# Danio rerio prim2 DNA primase large subunit

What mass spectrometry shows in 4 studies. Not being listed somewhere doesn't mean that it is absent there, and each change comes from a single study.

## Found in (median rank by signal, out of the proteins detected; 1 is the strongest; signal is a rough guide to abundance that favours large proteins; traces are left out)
* embryo  rank 1800 of 3800 (1 study)
* endothelial cells  rank 1300 of 2000 (1 study)
* PAC2 cells  rank 3000 of 6400 (1 study)
* larval trunk  rank 4400 of 6800 (1 study)

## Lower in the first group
* day 14 (stationary phase) vs day 8 (exponential phase) [zebrafish PAC2 embryonic cell line cultured cells]: 2× (n=4)
* day 28 (late stationary phase) vs day 4 (early exponential phase) [zebrafish PAC2 embryonic cell line cultured cells]: 6.2× (n=3)
* day 18 (early stationary phase) vs day 7 (mid-exponential phase) [zebrafish PAC2 embryonic cell line cultured cells]: 6.3× (n=3)